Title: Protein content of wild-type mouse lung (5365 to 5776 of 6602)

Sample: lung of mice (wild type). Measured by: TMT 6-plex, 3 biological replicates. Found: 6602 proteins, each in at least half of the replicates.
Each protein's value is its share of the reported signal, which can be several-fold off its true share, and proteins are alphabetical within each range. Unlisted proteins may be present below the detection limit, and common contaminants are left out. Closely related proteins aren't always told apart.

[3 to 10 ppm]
Gene name	Name
Aar2	Protein AAR2 homolog
Abca13	ATP-binding cassette sub-family A member 13
Abca5	Cholesterol transporter ABCA5
Abcc5	ATP-binding cassette sub-family C member 5
Abhd13	Protein ABHD13
Abhd4	(Lyso)-N-acylphosphatidylethanolamine lipase
Abi2	Abl interactor 2
Actbl2	Beta-actin-like protein 2
Acvr1	Activin receptor type-1
Adamtsl4	ADAMTS-like protein 4
Adarb1	Double-stranded RNA-specific editase 1
Add2	Beta-adducin
Adgrl4	Adhesion G protein-coupled receptor L4
Ago3	Protein argonaute-3
Agtrap	Type-1 angiotensin II receptor-associated protein
Aktip	AKT-interacting protein
Alg14	UDP-N-acetylglucosamine transferase subunit ALG14
Alpl	Alkaline phosphatase, tissue-nonspecific isozyme
Ankrd10	Ankyrin repeat domain-containing protein 10
Ankzf1	tRNA endonuclease ANKZF1
Aox2	Aldehyde oxidase 2
Arhgap28	Rho GTPase-activating protein 28
Arhgap42	Rho GTPase-activating protein 42
Arl5b	ADP-ribosylation factor-like protein 5B
Arl6ip6	ADP-ribosylation factor-like protein 6-interacting protein 6
Armc6	Armadillo repeat-containing protein 6
Armcx3	Armadillo repeat-containing X-linked protein 3
Atf7	Cyclic AMP-dependent transcription factor ATF-7
Atg16l1	Autophagy-related protein 16-1
Atp6v0a2	V-type proton ATPase 116 kDa subunit a 2
Atp7a	Copper-transporting ATPase 1
Atp9a	Probable phospholipid-transporting ATPase IIA
Atxn7l3b	Ataxin-7-like protein 3B
Bop1	Ribosome biogenesis protein BOP1
Brap	BRCA1-associated protein
Brd9	Bromodomain-containing protein 9
Brpf1	Peregrin
Bzw2	eIF5-mimic protein 1
C4bpa	C4b-binding protein
Ca14	Carbonic anhydrase 14
Ca5b	Carbonic anhydrase 5B, mitochondrial
Cacna1c	Voltage-dependent L-type calcium channel subunit alpha-1C
Capns2	Calpain small subunit 2
Card9	Caspase recruitment domain-containing protein 9
Casq1	Calsequestrin-1
Ccdc51	Mitochondrial potassium channel
Ccdc8	Coiled-coil domain-containing protein 8 homolog
Ccdc85b	Coiled-coil domain-containing protein 85B
Ccdc88b	Coiled-coil domain-containing protein 88B
Ccdc97	Coiled-coil domain-containing protein 97
Ccnd1	G1/S-specific cyclin-D1
Ccndbp1	Cyclin-D1-binding protein 1
Ccnh	Cyclin-H
Cd55	Complement decay-accelerating factor, GPI-anchored
Cdk16	Cyclin-dependent kinase 16
Cdk18	Cyclin-dependent kinase 18
Cdk4	Cyclin-dependent kinase 4
Cep41	Centrosomal protein of 41 kDa
Cers5	Ceramide synthase 5
Cfap36	Cilia- and flagella-associated protein 36
Cfap410	Cilia- and flagella-associated protein 410
Cflar	CASP8 and FADD-like apoptosis regulator
Cgrrf1	Cell growth regulator with RING finger domain protein 1
Chmp7	Charged multivesicular body protein 7
Cib1	Calcium and integrin-binding protein 1
Cic	Protein capicua homolog
Cit	Citron Rho-interacting kinase
Cldn3	Claudin-3
Clec1a	C-type lectin domain family 1 member A
Clstn1	Calsyntenin-1
Col5a2	Collagen alpha-2(V) chain
Col6a6	Collagen alpha-6(VI) chain
Comtd1	Catechol O-methyltransferase domain-containing protein 1
Cpsf4	Cleavage and polyadenylation specificity factor subunit 4
Crebbp	Histone lysine acetyltransferase CREBBP
Csf1r	Macrophage colony-stimulating factor 1 receptor
Ctdnep1	CTD nuclear envelope phosphatase 1
Cyth4	Cytohesin-4
Dap3	Small ribosomal subunit protein mS29
Dcaf1	DDB1- and CUL4-associated factor 1
Ddhd1	Phospholipase DDHD1
Ddhd2	Triacylglycerol hydrolase DDHD2
Ddx27	Probable ATP-dependent RNA helicase DDX27
Ddx3y	ATP-dependent RNA helicase DDX3Y
Ddx50	ATP-dependent RNA helicase DDX50
Dgcr8	Microprocessor complex subunit DGCR8
Dhrs11	Dehydrogenase/reductase SDR family member 11
Dhx32	Putative pre-mRNA-splicing factor ATP-dependent RNA helicase DHX32
Dhx57	Putative ATP-dependent RNA helicase DHX57
Dnai2	Dynein axonemal intermediate chain 2
Dnajc17	DnaJ homolog subfamily C member 17
Dnm1l	Dynamin-1-like protein
Dnmbp	Dynamin-binding protein
Dnmt3a	DNA (cytosine-5)-methyltransferase 3A
Dohh	Deoxyhypusine hydroxylase
Dolpp1	Dolichyldiphosphatase 1
Dync2li1	Cytoplasmic dynein 2 light intermediate chain 1
Dyrk2	Dual specificity tyrosine-phosphorylation-regulated kinase 2
Eepd1	Endonuclease/exonuclease/phosphatase family domain-containing protein 1
Ehmt1	Histone-lysine N-methyltransferase EHMT1
Eif4ebp2	Eukaryotic translation initiation factor 4E-binding protein 2
Ep400	E1A-binding protein p400
Epha4	Ephrin type-A receptor 4
Ephx2	Bifunctional epoxide hydrolase 2
Epm2aip1	EPM2A-interacting protein 1
Erg28	Ergosterol biosynthetic protein 28 homolog
Ern1	Serine/threonine-protein kinase/endoribonuclease IRE1
Etnk1	Ethanolamine kinase 1
Ets1	Protein C-ets-1
Exosc3	Exosome complex component RRP40
Fam118b	Protein FAM118B
Fars2	Phenylalanine--tRNA ligase, mitochondrial
Fat4	Protocadherin Fat 4
Fbxo38	F-box only protein 38
Fbxw5	F-box/WD repeat-containing protein 5
Fchsd2	F-BAR and double SH3 domains protein 2
Fgd2	FYVE, RhoGEF and PH domain-containing protein 2
Fitm2	Acyl-coenzyme A diphosphatase FITM2
Fmr1	Fragile X messenger ribonucleoprotein 1
Foxo1	Forkhead box protein O1
Foxp1	Forkhead box protein P1
Fyttd1	UAP56-interacting factor
Fzd1	Frizzled-1
Gas2l1	GAS2-like protein 1
Gcfc2	Intron Large complex component GCFC2
Gfm2	Ribosome-releasing factor 2, mitochondrial
Gga2	ADP-ribosylation factor-binding protein GGA2
Ggct	Gamma-glutamylcyclotransferase
Gimap5	GTPase IMAP family member 5
Gja5	Gap junction alpha-5 protein
Glt8d1	Glycosyltransferase 8 domain-containing protein 1
Gmeb1	Glucocorticoid modulatory element-binding protein 1
Gmeb2	Glucocorticoid modulatory element-binding protein 2
Gnas	Guanine nucleotide-binding protein G(s) subunit alpha isoforms short
Gnb5	Guanine nucleotide-binding protein subunit beta-5
Gnl3l	Guanine nucleotide-binding protein-like 3-like protein
Golm1	Golgi membrane protein 1
Gpc3	Glypican-3
Gpm6b	Neuronal membrane glycoprotein M6-b
Gpn1	GPN-loop GTPase 1
Gramd2a	GRAM domain-containing protein 2A
Grap2	GRB2-related adaptor protein 2
Gsta2	Glutathione S-transferase A2
Gstm3	Glutathione S-transferase Mu 3
Gtpbp3	5-taurinomethyluridine-[tRNA] synthase subunit GTPB3, mitochondrial
Gzmb	Granzyme B(G,H)
H2-T23	H-2 class I histocompatibility antigen, D-37 alpha chain
H3c1	Histone H3.1
Hacl1	2-hydroxyacyl-CoA lyase 1
Hdac3	Histone deacetylase 3
Heatr3	HEAT repeat-containing protein 3
Heatr6	HEAT repeat-containing protein 6
Hmgcr	3-hydroxy-3-methylglutaryl-coenzyme A reductase
Hmgn1	Non-histone chromosomal protein HMG-14
Hnrnpc	Heterogeneous nuclear ribonucleoproteins C1/C2
Hoga1	4-hydroxy-2-oxoglutarate aldolase, mitochondrial
Homer1	Homer protein homolog 1
Hps5	BLOC-2 complex member HPS5
Hypk	Huntingtin-interacting protein K
Ifi204	Interferon-activable protein 204
Ifi205a	Interferon-activable protein 205-A
Igf2bp1	Insulin-like growth factor 2 mRNA-binding protein 1
Ikbkg	NF-kappa-B essential modulator
Ikzf3	Zinc finger protein Aiolos
Il10rb	Interleukin-10 receptor subunit beta
Inpp4b	Type II inositol 3,4-bisphosphate 4-phosphatase
IntS13	Integrator complex subunit 13
Ints2	Integrator complex subunit 2
Ints5	Integrator complex subunit 5
Irf2bp1	Interferon regulatory factor 2-binding protein 1
Itprid2	Protein ITPRID2
Itprip	Inositol 1,4,5-trisphosphate receptor-interacting protein
Jmjd1c	Probable JmjC domain-containing histone demethylation protein 2C
Kansl1	KAT8 regulatory NSL complex subunit 1
Kazn	Kazrin
Kctd21	BTB/POZ domain-containing protein KCTD21
Kdm5c	Lysine-specific demethylase 5C
Khnyn	Protein KHNYN
Kiaa1671	Uncharacterized protein KIAA1671
Kif16b	Kinesin-like protein KIF16B
Kif26b	Kinesin-like protein KIF26B
Klhdc4	Kelch domain-containing protein 4
Klhl11	Kelch-like protein 11
Kmt2a	Histone-lysine N-methyltransferase 2A
Lats1	Serine/threonine-protein kinase LATS1
Lbh	Protein LBH
Leprot	Leptin receptor gene-related protein
Llph	Protein LLP homolog
Lpxn	Leupaxin
Lrat	Lecithin retinol acyltransferase
Lrba	Lipopolysaccharide-responsive and beige-like anchor protein
Lrp5	Low-density lipoprotein receptor-related protein 5
Lrp6	Low-density lipoprotein receptor-related protein 6
Lsm5	U6 snRNA-associated Sm-like protein LSm5
Ltbp1	Latent-transforming growth factor beta-binding protein 1
Ltbp3	Latent-transforming growth factor beta-binding protein 3
Ltv1	Protein LTV1 homolog
Madd	MAP kinase-activating death domain protein
Man1a1	Mannosyl-oligosaccharide 1,2-alpha-mannosidase IA
Mau2	MAU2 chromatid cohesion factor homolog
Mbnl2	Muscleblind-like protein 2
Mcoln1	Mucolipin-1
Mea1	Male-enhanced antigen 1
Med12l	Mediator of RNA polymerase II transcription subunit 12-like protein
Med15	Mediator of RNA polymerase II transcription subunit 15
Med4	Mediator of RNA polymerase II transcription subunit 4
Mettl1	tRNA (guanine-N(7)-)-methyltransferase
Mettl2	tRNA N(3)-cytidine methyltransferase METTL2
Mfsd6	Major facilitator superfamily domain-containing protein 6
Mib1	E3 ubiquitin-protein ligase MIB1
Micall2	MICAL-like protein 2
Micu2	Calcium uptake protein 2, mitochondrial
Mix23	Protein MIX23
Mlf2	Myeloid leukemia factor 2
Morc3	MORC family CW-type zinc finger protein 3
Morf4l2	Mortality factor 4-like protein 2
Mras	Ras-related protein M-Ras
Mre11	Double-strand break repair protein MRE11
Mrpl43	Large ribosomal subunit protein mL43
Mrpl55	Large ribosomal subunit protein mL55
Mrpl9	Large ribosomal subunit protein bL9m
Mrps28	Small ribosomal subunit protein bS1m
mt-Co3	Cytochrome c oxidase subunit 3
Mtnd4	NADH-ubiquinone oxidoreductase chain 4
Mvb12b	Multivesicular body subunit 12B
Myo9a	Unconventional myosin-IXa
Nab1	NGFI-A-binding protein 1
Ncapg2	Condensin-2 complex subunit G2
Nedd1	Protein NEDD1
Nefl	Neurofilament light polypeptide
Nelfa	Negative elongation factor A
Nme7	Nucleoside diphosphate kinase homolog 7
Nod1	Nucleotide-binding oligomerization domain-containing protein 1
Nol6	Nucleolar protein 6
Nol7	U3 small nucleolar RNA-associated protein NOL7
Nolc1	Nucleolar and coiled-body phosphoprotein 1
Nphp1	Nephrocystin-1
Nradd	Death domain-containing membrane protein NRADD
Nrcam	Neuronal cell adhesion molecule
Nsd3	Histone-lysine N-methyltransferase NSD3
Nsun6	tRNA (cytosine(72)-C(5))-methyltransferase NSUN6
Nubp1	Cytosolic Fe-S cluster assembly factor NUBP1
Nudt7	Peroxisomal coenzyme A diphosphatase NUDT7
Odad1	Outer dynein arm-docking complex subunit 1
Odad2	Outer dynein arm-docking complex subunit 2
Osbpl10	Oxysterol-binding protein-related protein 10
Oscp1	Protein OSCP1
P2rx4	P2X purinoceptor 4
Pabir1	P2R1A-PPP2R2A-interacting phosphatase regulator 1
Pam	Peptidyl-glycine alpha-amidating monooxygenase
Parg	Poly(ADP-ribose) glycohydrolase
Pcyox1l	Prenylcysteine oxidase 1-like
Pde3b	cGMP-inhibited 3',5'-cyclic phosphodiesterase 3B
Pfn2	Profilin-2
Phf24	PHD finger protein 24
Phyh	Phytanoyl-CoA dioxygenase, peroxisomal
Pign	GPI ethanolamine phosphate transferase 1
Pik3cd	Phosphatidylinositol 4,5-bisphosphate 3-kinase catalytic subunit delta isoform
Plet1	Placenta-expressed transcript 1 protein
Pogz	Pogo transposable element with ZNF domain
Pola1	DNA polymerase alpha catalytic subunit
Polb	DNA polymerase beta
Pold2	DNA polymerase delta subunit 2
Polr1c	DNA-directed RNA polymerases I and III subunit RPAC1
Polr1f	DNA-directed RNA polymerase I subunit RPA43
Ppm1k	Protein phosphatase Mn(2+)-dependent 1K
Ppp1r14b	Protein phosphatase 1 regulatory subunit 14B
Ppp1r16a	Protein phosphatase 1 regulatory subunit 16A
Ppp1r16b	Protein phosphatase 1 regulatory inhibitor subunit 16B
Ppp1r37	Protein phosphatase 1 regulatory subunit 37
Prkch	Protein kinase C eta type
Ptpn7	Tyrosine-protein phosphatase non-receptor type 7
Ptprt	Receptor-type tyrosine-protein phosphatase T
Q922M7	Ashwin
Q9CRC3	UPF0235 protein C15orf40 homolog
Q9D937	Uncharacterized protein C11orf98 homolog
Qrsl1	Glutamyl-tRNA(Gln) amidotransferase subunit A, mitochondrial
R3hcc1	R3H and coiled-coil domain-containing protein 1
Rab11a	Ras-related protein Rab-11A
Rab19	Ras-related protein Rab-19
Rab27b	Ras-related protein Rab-27B
Rab37	Ras-related protein Rab-37
Rab44	Ras-related protein Rab-44
Rap2b	Ras-related protein Rap-2b
Rbks	Ribokinase
Rbm15b	Putative RNA-binding protein 15B
Rfc1	Replication factor C subunit 1
Rflnb	Refilin-B
Rftn2	Raftlin-2
Rgl3	Ral guanine nucleotide dissociation stimulator-like 3
Rhof	Rho-related GTP-binding protein RhoF
Rhot1	Mitochondrial Rho GTPase 1
Rhot2	Mitochondrial Rho GTPase 2
Rhpn2	Rhophilin-2
Ripk2	Receptor-interacting serine/threonine-protein kinase 2
Rmnd1	Required for meiotic nuclear division protein 1 homolog
Rnf170	E3 ubiquitin-protein ligase RNF170
Rnf34	E3 ubiquitin-protein ligase RNF34
Rpap1	RNA polymerase II-associated protein 1
Rpl39	Large ribosomal subunit protein eL39
Rptor	Regulatory-associated protein of mTOR
Ryr3	Ryanodine receptor 3
S100a14	Protein S100-A14
Sap130	Histone deacetylase complex subunit SAP130
Sap30bp	SAP30-binding protein
Scaf1	Splicing factor, arginine/serine-rich 19
Scnn1b	Epithelial sodium channel subunit beta
Sdc4	Syndecan-4
Sdhaf2	Succinate dehydrogenase assembly factor 2, mitochondrial
Sema3a	Semaphorin-3A
Sema3b	Semaphorin-3B
Sema3g	Semaphorin-3G
Senp6	Sentrin-specific protease 6
Septin4	Septin-4
Serpine2	Glia-derived nexin
Sfxn5	Sideroflexin-5
Sh3bgr	SH3 domain-binding glutamic acid-rich protein
Shb	SH2 domain-containing adapter protein B
Shfl	Shiftless antiviral inhibitor of ribosomal frameshifting protein homolog
Shpk	Sedoheptulokinase
Slc12a6	Solute carrier family 12 member 6
Slc22a3	Solute carrier family 22 member 3
Slc25a46	Mitochondrial outer membrane protein SLC25A46
Slc7a5	Large neutral amino acids transporter small subunit 1
Smc5	Structural maintenance of chromosomes protein 5
Smg7	Nonsense-mediated mRNA decay factor SMG7
Snx13	Sorting nexin-13
Snx8	Sorting nexin-8
Sos1	Son of sevenless homolog 1
Spp1	Osteopontin
Sspn	Sarcospan
Ssr3	Translocon-associated protein subunit gamma
St3gal6	Type 2 lactosamine alpha-2,3-sialyltransferase
Steep1	STING ER exit protein
Stk11ip	Serine/threonine-protein kinase 11-interacting protein
Stxbp5	Syntaxin-binding protein 5
Sumo3	Small ubiquitin-related modifier 3
Sun2	SUN domain-containing protein 2
Supv3l1	ATP-dependent RNA helicase SUPV3L1, mitochondrial
Syncrip	Heterogeneous nuclear ribonucleoprotein Q
Syngr1	Synaptogyrin-1
Synm	Synemin
Synpo2l	Synaptopodin 2-like protein
Taf7	Transcription initiation factor TFIID subunit 7
Tango2	Transport and Golgi organization 2 homolog
Tbkbp1	TANK-binding kinase 1-binding protein 1
Tbx4	T-box transcription factor TBX4
Tcea3	Transcription elongation factor A protein 3
Tdp1	Tyrosyl-DNA phosphodiesterase 1
Thap11	THAP domain-containing protein 11
Thap12	52 kDa repressor of the inhibitor of the protein kinase
Themis2	Protein THEMIS2
Tia1	Cytotoxic granule associated RNA binding protein TIA1
Tmem115	Transmembrane protein 115
Tmem132a	Transmembrane protein 132A
Tmem245	Transmembrane protein 245
Tmem38b	Trimeric intracellular cation channel type B
Tnfrsf1a	Tumor necrosis factor receptor superfamily member 1A
Tnip1	TNFAIP3-interacting protein 1
Tnrc6b	Trinucleotide repeat-containing gene 6B protein
Toe1	Target of EGR1 protein 1
Tpcn1	Two pore calcium channel protein 1
Trafd1	TRAF-type zinc finger domain-containing protein 1
Trim14	Tripartite motif-containing protein 14
Trim2	Tripartite motif-containing protein 2
Trio	Triple functional domain protein
Trnau1ap	tRNA selenocysteine 1-associated protein 1
Tsc22d1	TSC22 domain family protein 1
Tsen54	tRNA-splicing endonuclease subunit Sen54
Tspan13	Tetraspanin-13
Ttc39c	Tetratricopeptide repeat protein 39C
Ttc5	Tetratricopeptide repeat protein 5
Ttf2	Transcription termination factor 2
Tubg1	Tubulin gamma-1 chain
Tusc1	Tumor suppressor candidate gene 1 protein homolog
Tut4	Terminal uridylyltransferase 4
Uhrf2	E3 ubiquitin-protein ligase UHRF2
Unc93b1	Protein unc-93 homolog B1
Uqcc1	Ubiquinol-cytochrome c reductase complex assembly factor 1
Usp48	Ubiquitin carboxyl-terminal hydrolase 48
Usp54	Ubiquitin carboxyl-terminal hydrolase 54
Usp6nl	USP6 N-terminal-like protein
Vangl2	Vang-like protein 2
Vasn	Vasorin
Vcan	Versican core protein
Vegfd	Vascular endothelial growth factor D
Vldlr	Very low-density lipoprotein receptor
Vps13b	Intermembrane lipid transfer protein VPS13B
Vps72	Vacuolar protein sorting-associated protein 72 homolog
Vsir	V-type immunoglobulin domain-containing suppressor of T-cell activation
Wdr70	WD repeat-containing protein 70
Whamm	WASP homolog-associated protein with actin, membranes and microtubules
Wipf1	WAS/WASL-interacting protein family member 1
Xrcc6	X-ray repair cross-complementing protein 6
Yme1l1	ATP-dependent zinc metalloprotease YME1L1
Ythdc2	3'-5' RNA helicase YTHDC2
Zbp1	Z-DNA-binding protein 1
Zfhx3	Zinc finger homeobox protein 3
Zfp37	Zinc finger protein 37
Zfp39	Zinc finger protein 39
Zmym3	Zinc finger MYM-type protein 3
Znf185	Zinc finger protein 185
Znf219	Zinc finger protein 219
Znf318	Zinc finger protein 318
Znf608	Zinc finger protein 608
Znrf2	E3 ubiquitin-protein ligase ZNRF2

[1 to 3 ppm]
Gene	Protein
Cyp2j6	Cytochrome P450 2J6
Fmnl2	Formin-like protein 2
Plcb2	1-phosphatidylinositol 4,5-bisphosphate phosphodiesterase beta-2
Taf11	Transcription initiation factor TFIID subunit 11
Ube3b	Ubiquitin-protein ligase E3B
Wdr35	WD repeat-containing protein 35